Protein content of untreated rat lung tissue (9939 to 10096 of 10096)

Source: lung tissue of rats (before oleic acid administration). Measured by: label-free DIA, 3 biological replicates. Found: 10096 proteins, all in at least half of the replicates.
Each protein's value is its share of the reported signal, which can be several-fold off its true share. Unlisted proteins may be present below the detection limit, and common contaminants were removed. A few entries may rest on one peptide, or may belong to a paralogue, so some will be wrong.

| gene | name | abundance (ppm) |
| --- | --- | --- |
| Fbxo46 | F-box only protein 46 | 0.48 |
| Ccdc138 | Coiled-coil domain containing 138 | 0.48 |
| Nfam1 | NFAT activating protein with ITAM motif 1 | 0.48 |
| Ctsk | Cathepsin K | 0.48 |
| Apol7a | Apolipoprotein L 7a like 1 | 0.48 |
| Gdpd3 | Glycerophosphodiester phosphodiesterase domain containing 3 | 0.48 |
| Klhl3 | Kelch-like protein 3 | 0.48 |
| Habp2 | Factor VII-activating protease | 0.48 |
| Hus1 | Checkpoint protein | 0.48 |
| Rad18 | RING-type E3 ubiquitin transferase | 0.48 |
| F2rl1 | Proteinase-activated receptor 2 | 0.47 |
| Csgalnact1 | Hexosyltransferase | 0.47 |
| Josd1 | Josephin-1 | 0.47 |
| Tshr | Thyrotropin receptor | 0.47 |
| Ogdhl | 2-oxoglutarate dehydrogenase-like, mitochondrial | 0.47 |
| Rpl37 | Large ribosomal subunit protein eL37 | 0.46 |
| Fank1 | Fibronectin type 3 and ankyrin repeat domains 1 protein | 0.46 |
| Cgrrf1 | Cell growth regulator with RING finger domain protein 1 | 0.46 |
| Cep250 | Centrosomal protein 250 | 0.46 |
| Cxcr2 | C-X-C chemokine receptor type 2 | 0.46 |
| Lmbr1 | Limb development membrane protein 1 | 0.46 |
| Rita1 | RBPJ-interacting and tubulin-associated protein 1 | 0.45 |
| ENSRNOG00000064041 | Ig-like domain-containing protein | 0.45 |
| Ammecr1 | AMMECR nuclear protein 1 | 0.45 |
| Cep55 | Centrosomal protein of 55 kDa | 0.45 |
| Hmmr | Hyaluronan-mediated motility receptor | 0.45 |
| Adamts8 | ADAM metallopeptidase with thrombospondin type 1 motif, 8 | 0.45 |
| ENSRNOG00000062682 | Ig-like domain-containing protein | 0.45 |
| Ormdl2 | ORM1-like protein | 0.44 |
| Atp8a2 | Phospholipid-transporting ATPase | 0.44 |
| Zc4h2 | Zc4h2 protein | 0.44 |
| Usp36 | ubiquitinyl hydrolase 1 | 0.44 |
| Zfp316 | Zinc finger protein 316 | 0.44 |
| Zfp212 | Zinc finger protein 212 | 0.44 |
| Gprasp1 | G-protein coupled receptor-associated sorting protein 1 | 0.44 |
| Timm8a | Mitochondrial import inner membrane translocase subunit Tim8 A | 0.44 |
| Wnt3a | Protein Wnt | 0.44 |
| Usp1 | Ubiquitin carboxyl-terminal hydrolase 1 | 0.44 |
| Snap25 | Synaptosomal-associated protein 25 | 0.44 |
| Pogk | Pogo transposable element derived with KRAB domain | 0.43 |
| Fbxw4 | F-box and WD repeat domain containing 4 | 0.43 |
| Dram1 | DNA-damage regulated autophagy modulator 1 | 0.43 |
| Asah2 | Neutral ceramidase | 0.43 |
| Zcchc4 | rRNA N(6)-adenosine-methyltransferase ZCCHC4 | 0.43 |
| AC118772.1 | Uncharacterized protein | 0.43 |
| Hmcn2 | Hemicentin 2 | 0.43 |
| Fam53b | Family with sequence similarity 53, member B | 0.43 |
| Nicn1 | Nicolin 1, tubulin polyglutamylase complex subunit | 0.42 |
| Rdh16 | Retinol dehydrogenase 16 | 0.42 |
| Nfkbiz | NFKB inhibitor zeta | 0.42 |
| Pcsk9 | Proprotein convertase subtilisin/kexin type 9 | 0.41 |
| Pet100 | PET100 cytochrome c oxidase chaperone | 0.41 |
| Foxa1 | Hepatocyte nuclear factor 3-alpha | 0.41 |
| Boc | BOC cell adhesion associated, oncogene regulated | 0.41 |
| Col11a2 | Collagen type XI alpha 2 chain | 0.41 |
| Tbc1d30 | TBC1 domain family, member 30 | 0.4 |
| C2h4orf46 | RGD1560010 | 0.4 |
| Galnt6 | Polypeptide N-acetylgalactosaminyltransferase | 0.4 |
| Nacad | NAC alpha domain containing | 0.4 |
| Chchd5 | Coiled-coil-helix-coiled-coil-helix domain containing 5 | 0.4 |
| Clec4a1 | C-type lectin domain family 4, member A1 | 0.4 |
| Vma12 | Vacuolar ATPase assembly protein VMA12 | 0.4 |
| Nr4a1 | Nuclear receptor subfamily 4 group A member 1 | 0.4 |
| Pih1d2 | PIH1 domain-containing protein 2 | 0.39 |
| Cmtr2 | Cap-specific mRNA (nucleoside-2'-O-)-methyltransferase 2 | 0.39 |
| C11h3orf52 | Similar to TPA-induced transmembrane protein | 0.39 |
| Zfp507 | Zinc finger protein 507 | 0.39 |
| Mdm4 | Protein Mdm4 | 0.38 |
| Rhbdd1 | Rhomboid-related protein 4 | 0.38 |
| Supt20h | Transcription factor SPT20 homolog | 0.38 |
| Tbc1d19 | TBC1 domain family, member 19 | 0.38 |
| Retnla | Resistin-like alpha | 0.38 |
| Cx3cr1 | CX3C chemokine receptor 1 | 0.38 |
| Rnf128 | Ring finger protein 128 | 0.38 |
| Rimbp2 | RIMS-binding protein 2 | 0.38 |
| Tmem51 | Transmembrane protein 51 | 0.37 |
| Zfp948 | Zinc finger protein 420-like | 0.37 |
| Zdhhc9 | Palmitoyltransferase | 0.37 |
| Otud1 | ubiquitinyl hydrolase 1 | 0.37 |
| Klhl2 | Kelch-like protein 2 | 0.37 |
| Skap1 | Src kinase-associated phosphoprotein 1 | 0.37 |
| Mettl5 | Methyltransferase-like protein 5 | 0.37 |
| Arsg | Arylsulfatase G | 0.36 |
| Samd15 | Sterile alpha motif domain containing 15 | 0.36 |
| Sptbn2 | Spectrin beta chain, non-erythrocytic 2 | 0.36 |
| Spink1l | Serine protease inhibitor Kazal-type 1-like | 0.36 |
| Cnga3 | Cyclic nucleotide-gated channel alpha-3 | 0.36 |
| Fbxl22 | F-box and leucine-rich repeat protein 22 | 0.35 |
| Rnf166 | E3 ubiquitin-protein ligase RNF166 | 0.35 |
| Ube2s | Ubiquitin-conjugating enzyme E2 S | 0.34 |
| Reg3g | Regenerating islet-derived protein 3-gamma | 0.34 |
| Frem1 | Fras1 related extracellular matrix 1 | 0.34 |
| Smoc1 | SPARC related modular calcium binding 1 | 0.34 |
| Zdhhc7 | Palmitoyltransferase ZDHHC7 | 0.34 |
| Klf12 | KLF transcription factor 12 | 0.34 |
| Rubcn | Rubicon autophagy regulator | 0.34 |
| Tulp4 | TUB like protein 4 | 0.34 |
| Zfp41 | Zinc finger protein 41 | 0.34 |
| E2f5 | Transcription factor E2F5 | 0.33 |
| Sox7 | SRY-box transcription factor 7 | 0.33 |
| Noct | Nocturnin | 0.32 |
| Adprm | Manganese-dependent ADP-ribose/CDP-alcohol diphosphatase | 0.32 |
| Pnma2 | PNMA family member 2 | 0.31 |
| Ppp1r15b | Protein phosphatase 1, regulatory subunit 15B | 0.31 |
| Xk | Endoplasmic reticulum membrane adapter protein XK | 0.31 |
| Ntm | Neurotrimin | 0.31 |
| Poc5 | Centrosomal protein POC5 | 0.3 |
| ENSRNOG00000067774 | Uncharacterized protein | 0.29 |
| Btbd2 | BTB domain containing 2 | 0.29 |
| Tcea3 | Transcription elongation factor | 0.29 |
| Slc6a20 | Sodium- and chloride-dependent transporter XTRP3 | 0.29 |
| Cdr2 | Cerebellar degeneration-related 2 | 0.28 |
| Tmem151a | Transmembrane protein 151A | 0.28 |
| Arid5a | AT-rich interaction domain 5A | 0.28 |
| C2h1orf162 | Similar to human chromosome 1 open reading frame 162 | 0.28 |
| Dnaaf11 | Dynein axonemal assembly factor 11 | 0.28 |
| Slc36a1 | Proton-coupled amino acid transporter 1 | 0.27 |
| AABR07054362.1 | Similar to ribosomal protein S10 | 0.27 |
| Igkv2-112l2 | Similar to immunoglobulin kappa-chain VK-1 | 0.27 |
| Cfap65 | Cilia and flagella associated protein 65 | 0.26 |
| Crcp | DNA-directed RNA polymerase III subunit RPC9 | 0.26 |
| Fzd1 | Frizzled-1 | 0.26 |
| Zfp496 | Zinc finger protein 496 | 0.26 |
| Derpc | Decreased expression in renal and prostate cancer protein | 0.25 |
| Gng7 | Guanine nucleotide-binding protein G(I)/G(S)/G(O) subunit gamma-7 | 0.25 |
| Fsaf1 | 40S small subunit processome assembly factor 1 | 0.25 |
| Pigbos1 | Protein PIGBOS1 | 0.24 |
| ENSRNOG00000066431 | Ig-like domain-containing protein | 0.24 |
| Fem1c | Fem-1 homolog C | 0.24 |
| Gpm6a | Neuronal membrane glycoprotein M6-a | 0.23 |
| Pms2 | PMS1 homolog 2, mismatch repair system component | 0.23 |
| Armc5 | Armadillo repeat-containing protein 5 | 0.22 |
| Gorab | RAB6-interacting golgin | 0.22 |
| Laptm5 | Lysosomal protein transmembrane 5 | 0.2 |
| Alox5ap | Arachidonate 5-lipoxygenase-activating protein | 0.2 |
| Gata3 | GATA binding protein 3 | 0.2 |
| Orc1 | Origin recognition complex subunit 1 | 0.19 |
| Crtc3 | CREB regulated transcription coactivator 3 | 0.19 |
| Tcte1 | T-complex-associated testis expressed 1 | 0.19 |
| Dbp | D site-binding protein | 0.18 |
| L3mbtl3 | L3MBTL histone methyl-lysine binding protein 3 | 0.17 |
| Ddr1 | Epithelial discoidin domain-containing receptor 1 | 0.17 |
| Slpi-ps1 | Antileukoproteinase-like 2 | 0.16 |
| Tpcn2 | Two pore segment channel 2 | 0.16 |
| Eif4ebp2 | Eukaryotic translation initiation factor 4E binding protein 2 | 0.16 |
| Rubcnl | Rubicon like autophagy enhancer | 0.15 |
| Aplnr | Apelin receptor | 0.14 |
| Ms4a6a | Membrane spanning 4-domains A6A | 0.14 |
| Chst5 | Sulfotransferase | 0.14 |
| Tekt5 | Tektin-5 | 0.13 |
| Wdr53 | WD repeat domain 53 | 0.13 |
| Trim8 | Tripartite motif-containing 8 | 0.12 |
| Dlk1 | Protein delta homolog 1 | 0.12 |
| Hfe | Hereditary hemochromatosis protein homolog | 0.11 |
| Apoa5 | Apolipoprotein A-V | 0.1 |
| P2ry14 | P2Y purinoceptor 14 | 0.1 |
| Pla2g1b | Phospholipase A2 | 0.084 |
| Rab39a | RAB39A, member RAS oncogene family | 0.081 |